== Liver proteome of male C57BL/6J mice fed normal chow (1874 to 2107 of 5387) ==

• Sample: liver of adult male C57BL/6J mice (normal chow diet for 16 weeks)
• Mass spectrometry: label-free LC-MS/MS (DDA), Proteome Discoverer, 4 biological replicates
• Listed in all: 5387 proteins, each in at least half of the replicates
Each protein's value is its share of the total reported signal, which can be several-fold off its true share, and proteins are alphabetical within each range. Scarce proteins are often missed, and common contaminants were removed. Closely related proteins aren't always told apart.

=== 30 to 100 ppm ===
gene name,name
Acot8,Acyl-coenzyme A thioesterase 8
Acp6,Lysophosphatidic acid phosphatase type 6
Armc1,Armadillo repeat-containing protein 1
Arsb,Arylsulfatase B
Atxn2,Ataxin 2
Casp7,Casp7 protein
Cbx3,Cbx3 protein
Cfi,Complement factor I
Chmp5,Charged multivesicular body protein 5
Copg2,Coatomer subunit gamma-2
Cstb,Cystatin-B
Cxadr,Coxsackievirus and adenovirus receptor homolog
Eif2a,Eukaryotic translation initiation factor 2A
Eif2b5,Translation initiation factor eIF2B subunit epsilon
Erlin1,Erlin-1
Erlin2,Erlin-2
Galns,N-acetylgalactosamine-6-sulfatase
Gigyf2,GRB10-interacting GYF protein 2
Gm27029,"Predicted gene, 27029"
Gna13,Guanine nucleotide-binding protein subunit alpha-13
Herpud1,Ubiquitin-like domain-containing protein
Itga1,Integrin alpha-1
Mat2a,S-adenosylmethionine synthase
Mrpl39,Large ribosomal subunit protein mL39
Mrps15,Small ribosomal subunit protein uS15m
Mrps5,Small ribosomal subunit protein uS5m
Msr1,Macrophage scavenger receptor types I and II
Mup17,Major urinary protein 17
Naa50,N-alpha-acetyltransferase 50
Nasp,Nuclear autoantigenic sperm protein
Ndufaf3,NADH dehydrogenase [ubiquinone] 1 alpha subcomplex assembly factor 3
Npepl1,Cytosol aminopeptidase domain-containing protein
Nup155,MKIAA0791 protein
Osbpl9,Oxysterol-binding protein
Pafah2,Platelet-activating factor acetylhydrolase
Psmb8,Proteasome subunit beta
Rab35,Ras-related protein Rab-35
Sart3,"Spliceosome associated factor 3, U4/U6 recycling protein"
Sdf2l1,Stromal cell-derived factor 2-like protein 1
Sel1l,Sel-1 suppressor of lin-12-like (C. elegans)
Sf1,Splicing factor 1
Slc3a2,Amino acid transporter heavy chain SLC3A2
Slco1a4,Solute carrier organic anion transporter family member 1A4
Smarcc2,SWI/SNF complex subunit SMARCC2
Stx4,Syntaxin-4
Tap1,ABC-type antigen peptide transporter
Tmem33,Transmembrane protein 33
Tollip,Toll-interacting protein
Tymp,Thymidine phosphorylase
Uap1l1,Uncharacterized protein
Uba5,Ubiquitin-like modifier-activating enzyme 5

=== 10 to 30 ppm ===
gene,name
Abhd12,Lysophosphatidylserine lipase ABHD12
Abhd6,Monoacylglycerol lipase ABHD6
Acot7,Acyl-CoA thioesterase 7
Acyp1,Acylphosphatase-1
Agpat3,1-acyl-sn-glycerol-3-phosphate acyltransferase gamma
Ahsa2,Activator of 90 kDa heat shock protein ATPase homolog 2
Akap9,A kinase (PRKA) anchor protein (yotiao) 9
Akt2,non-specific serine/threonine protein kinase
Ankfy1,Ankyrin repeat and FYVE domain containing 1
Arglu1,Arginine and glutamate-rich protein 1
Arhgap1,Rho GTPase-activating protein 1
Arpc5l,Actin-related protein 2/3 complex subunit 5-like protein
Atp6v1c1,V-type proton ATPase subunit C
ATP8,ATP synthase protein 8
Atxn2l,Ataxin 2-like
Birc6,UBC core domain-containing protein
Bnip1,Vesicle transport protein SEC20
Btk,Tyrosine-protein kinase BTK
Ca1,Carbonic anhydrase 1
Ccar2,Cell cycle and apoptosis regulator protein 2
Ccdc51,Mitochondrial potassium channel
Cd82,Tetraspanin
Cdipt,CDP-diacylglycerol--inositol 3-phosphatidyltransferase
Ceacam1,Cell adhesion molecule CEACAM1
Cenpv,Centromere protein V
Chmp4b,Charged multivesicular body protein 4b
Clec4f,"C-type lectin domain family 4, member f"
Clptm1,Putative lipid scramblase CLPTM1
Col14a1,"Collagen, type XIV, alpha 1"
Colgalt1,Procollagen galactosyltransferase 1
Cox6a1,Cytochrome c oxidase subunit
Ctsz,cathepsin X
Cul5,Cullin 5
Cyp20a1,Cytochrome P450 20A1
Czib,CXXC motif containing zinc binding protein
Dag1,Dystroglycan 1
Dazap1,DAZ associated protein 1
Dcaf11,DDB1- and CUL4-associated factor 11
Ddx17,RNA helicase
Ddx6,Probable ATP-dependent RNA helicase DDX6
Dhrs11,Dehydrogenase/reductase SDR family member 11
Dnajb12,DnaJ heat shock protein family (Hsp40) member B12
Dnajb2,DnaJ homolog subfamily B member 2
Dnajb4,DnaJ homolog subfamily B member 4
Dnajc1,DnaJ homolog subfamily C member 1
Drg2,Developmentally-regulated GTP-binding protein 2
Dsg2,Desmoglein-2
Dusp3,Dual specificity protein phosphatase
Edf1,Endothelial differentiation-related factor 1
Efl1,Elongation factor-like GTPase 1
Enpp1,Ectonucleotide pyrophosphatase/phosphodiesterase 1
Ergic1,Endoplasmic reticulum-Golgi intermediate compartment protein
Esyt2,Extended synaptotagmin-2
Faf1,FAS-associated factor 1
Fam234a,Protein FAM234A
Flii,Protein flightless-1 homolog
Flot2,Flotillin-2
Fyco1,FYVE and coiled-coil domain-containing protein 1
Gak,Cyclin G associated kinase
Gbf1,Golgi-specific brefeldin A-resistance guanine nucleotide exchange factor 1
Gltpd2,Glycolipid transfer protein domain-containing protein 2
Gm45927,Secretory carrier-associated membrane protein
Gnai2,Guanine nucleotide-binding protein G(i) subunit alpha-2
Gnaq,Guanine nucleotide-binding protein G(q) subunit alpha
Gng5,Guanine nucleotide-binding protein G(I)/G(S)/G(O) subunit gamma-5
Golga3,"Golgi autoantigen, golgin subfamily a, 3"
Golph3,Golgi phosphoprotein 3
Gpd1l,Glycerol-3-phosphate dehydrogenase 1-like protein
Guk1,Guanylate kinase
Hax1,HCLS1-associated protein X-1
Hectd1,E3 ubiquitin-protein ligase
Helz2,"Helicase with zinc finger 2, transcriptional coactivator"
Hexa,Beta-hexosaminidase subunit alpha
Hmgb1,HMG box domain-containing protein
Hnrnpul2,Heterogeneous nuclear ribonucleoprotein U-like protein 2
Hpgd,15-hydroxyprostaglandin dehydrogenase [NAD(+)]
Hspa13,Heat shock 70 kDa protein 13
Htra2,PDZ domain-containing protein
Inpp1,Inositol polyphosphate 1-phosphatase
Ints14,Integrator complex subunit 14
Itpa,Inosine triphosphate pyrophosphatase
Itpr2,"Inositol 1,4,5-trisphosphate-gated calcium channel ITPR2"
Itsn1,Intersectin 1 (SH3 domain protein 1A)
Jagn1,Protein jagunal homolog 1
Kctd12,Potassium channel tetramerisation domain containing 12
Kpna1,Importin subunit alpha-5
Ktn1,Kinectin 1
Lama4,Laminin subunit alpha-4
Larp1b,"La ribonucleoprotein domain family, member 1B"
Lbr,Delta(14)-sterol reductase LBR
Lias,"Lipoyl synthase, mitochondrial"
Lpgat1,MKIAA0205 protein
Lyn,Tyrosine-protein kinase
Magt1,Magnesium transporter 1
Maoa,Amine oxidase
Mat2b,Methionine adenosyltransferase 2 subunit beta
Mfn1,Mitofusin-1
Mindy1,Ubiquitin carboxyl-terminal hydrolase
mKIAA0617,MKIAA0617 protein
Mov10,RNA helicase
Mpdu1,Mannose-P-dolichol utilization defect 1 protein
Mrpl23,Large ribosomal subunit protein uL23m
Mrpl53,Large ribosomal subunit protein mL53
Mrps2,Small ribosomal subunit protein uS2m
Mrps26,Small ribosomal subunit protein mS26
Mrps7,Small ribosomal subunit protein uS7m
Mtor,Serine/threonine-protein kinase mTOR
Mup1,Major urinary protein 1
Nae1,NEDD8-activating enzyme E1 regulatory subunit
Napg,N-ethylmaleimide sensitive fusion protein attachment protein gamma
Nat8f1,N-acetyltransferase 8 (GCN5-related) family member 1
ND1,NADH-ubiquinone oxidoreductase chain 1
Ndufa6,NADH dehydrogenase [ubiquinone] 1 alpha subcomplex subunit 6
Nedd8,Ubiquitin-like protein NEDD8
Nfu1,"NFU1 iron-sulfur cluster scaffold homolog, mitochondrial"
Nos1ap,Carboxyl-terminal PDZ ligand of neuronal nitric oxide synthase protein
Nqo1,NAD(P)H dehydrogenase [quinone] 1
Odr4,Protein odr-4 homolog
Ogt,UDP-N-acetylglucosamine--peptide N-acetylglucosaminyltransferase 110 kDa subunit
Optn,Optineurin
Orm2,Alpha-1-acid glycoprotein 2
Pcmt1,Protein-L-isoaspartate O-methyltransferase
Pdap1,PDGFA associated protein 1
Pex1,Peroxisomal ATPase PEX1
Pex11b,Peroxisomal membrane protein 11B
Pfas,Phosphoribosylformylglycinamidine synthase
Pgm2,Phosphopentomutase
Phkg2,"Phosphorylase b kinase gamma catalytic chain, liver/testis isoform"
Phpt1,14 kDa phosphohistidine phosphatase
Pik3ap1,Phosphoinositide 3-kinase adapter protein 1
Pir,Pirin
Ppp1r21,Protein phosphatase 1 regulatory subunit 21
Prpf19,Pre-mRNA-processing factor 19
Prrc2c,Protein PRRC2C
Psmb9,Proteasome subunit beta
Psmg1,Proteasome assembly chaperone 1
Ptprd,protein-tyrosine-phosphatase
Pxmp4,Peroxisomal membrane protein 4
Q3TMV8,DCN1-like protein
Q8C847,Beta-galactosidase
Rab32,Ras-related protein Rab
Rab6a,Ras-related protein Rab-6A
Ranbp3,RAN binding protein 3
Rbm25,RNA-binding protein 25
Rbm39,RNA-binding protein 39
Reep5,Receptor expression-enhancing protein
Rheb,GTP-binding protein Rheb
Rhot2,Mitochondrial Rho GTPase 2
Rpl32,Large ribosomal subunit protein eL32
Rprd1b,Regulation of nuclear pre-mRNA domain-containing protein 1B
Rras,Ras-related protein R-Ras
Scamp1,Secretory carrier-associated membrane protein
Scd1,Acyl-CoA desaturase 1
Sec16b,Protein transport protein Sec16B
Sec24b,"Sec24 related gene family, member B (S. cerevisiae)"
Selenof,Selenoprotein F
Sf3b3,"Splicing factor 3b, subunit 3"
Sh3gl1,Endophilin-A2
Slc16a10,Monocarboxylate transporter 10
Slc1a2,Amino acid transporter
Slc25a23,Mitochondrial adenyl nucleotide antiporter SLC25A23
Slc2a9,"Solute carrier family 2, facilitated glucose transporter member 9"
Slc33a1,Acetyl-coenzyme A transporter 1
Slc35d1,Nucleotide sugar transporter SLC35D1
Spcs3,Signal peptidase complex subunit 3
Spryd4,SPRY domain-containing protein 4
Ssbp1,Single-stranded DNA-binding protein
Stard5,StAR-related lipid transfer protein 5
Stat5b,Signal transducer and activator of transcription 5B
Stxbp3,Syntaxin-binding protein 3
Tat,Tyrosine aminotransferase
Tmbim6,Bax inhibitor 1
Top1,DNA topoisomerase 1
Trnt1,"CCA tRNA nucleotidyltransferase 1, mitochondrial"
Tubal3,Tubulin alpha chain-like 3
Ube4a,Ubiquitin conjugation factor E4
Usp15,Ubiquitin carboxyl-terminal hydrolase 15
Vac14,Protein VAC14 homolog
Vps26b,Vacuolar protein sorting-associated protein 26B
Vps35l,VPS35 endosomal protein-sorting factor-like
Washc2,WASH complex subunit 2
Xpo7,Exportin 7
Zc3hav1,"Zinc finger CCCH type, antiviral 1"